# Frs3 (Fibroblast growth factor receptor substrate 3), Mus musculus

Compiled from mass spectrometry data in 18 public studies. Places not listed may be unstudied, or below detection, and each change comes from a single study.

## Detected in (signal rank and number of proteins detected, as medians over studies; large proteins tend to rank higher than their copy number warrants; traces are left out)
hypothalamus	#3700 of 6700 (4 studies, 3600 to 4100)
striatum	#4700 of 8800 (1 study)
cerebral cortex	#4300 of 7200 (3 studies, 2900 to 6000)
brain	#5200 of 8900 (4 studies, 4100 to 6700)
cortical neurons	#5300 of 8600 (1 study)
hippocampus	#5000 of 7300 (3 studies, 4600 to 5800)

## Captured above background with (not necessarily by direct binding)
astrocyte TurboID pull-down vs tdTomato control pull-down, both PBS-injected — streptavidin pull-downs of biotinylated proteins from cortex of adult mice with astrocyte-specific AAV expression — quantified only in TurboID PBS (n=3)
astrocyte TurboID pull-down vs tdTomato control pull-down, both LPS-injected — streptavidin pull-downs of biotinylated proteins from cortex of adult mice with astrocyte-specific AAV expression — quantified only in TurboID LPS (n=3)
PSD95 turboID vs cytosolic turboID — streptavidin pull-downs of biotinylated proteins from mouse cortical neurons — 2.9× (n=2)
PSD95 turboID vs no turboID — streptavidin pull-downs of biotinylated proteins from mouse cortical neurons — quantified only in PSD95 turboID (n=2)
PSD95 intrabody-TurboID vs control TurboID, wild-type mice, 1 month — biotinylated proteins captured from hippocampal CA1 pyramidal neurons of mice — 4.6× (n=4)
PSD95 intrabody-TurboID vs control TurboID, AppNL-G-F mice, 1 month — biotinylated proteins captured from hippocampal CA1 pyramidal neurons of mice — 3.6× (n=4)
PSD95 intrabody-TurboID vs control TurboID, wild-type mice, 6 months — biotinylated proteins captured from hippocampal CA1 pyramidal neurons of mice — 5.9× (n=4)
PSD95 intrabody-TurboID vs control TurboID, AppNL-G-F mice, 6 months — biotinylated proteins captured from hippocampal CA1 pyramidal neurons of mice — 5.2× (n=4); this study has 3 more such comparisons
PSD-targeted TurboID vs no TurboID — streptavidin pull-downs from somatosensory cortex of Tlx3-Cre mice (layer 5 IT neurons) — quantified only in Tlx3 PSD (n=2)
PSD-targeted TurboID vs cytoplasmic TurboID — streptavidin pull-downs from somatosensory cortex of Tlx3-Cre mice (layer 5 IT neurons) — 4.4× (n=3)
PSD-targeted TurboID vs no TurboID — streptavidin pull-downs from somatosensory cortex of Sim1-Cre mice (layer 5 PT neurons) — quantified only in Sim1 PSD (n=2)
PSD-targeted TurboID vs cytoplasmic TurboID — streptavidin pull-downs from somatosensory cortex of Sim1-Cre mice (layer 5 PT neurons) — 3.2× (n=3)
Anxa1-Cre APEX2 pull-down vs Cre-negative control, Lrrk2 G2019S vehicle — streptavidin pull-downs of APEX2-biotinylated proteins from the substantia nigra pars compacta of adult mice with Anxa1-Cre-targeted dopamine neurons — 6.3× (n=3)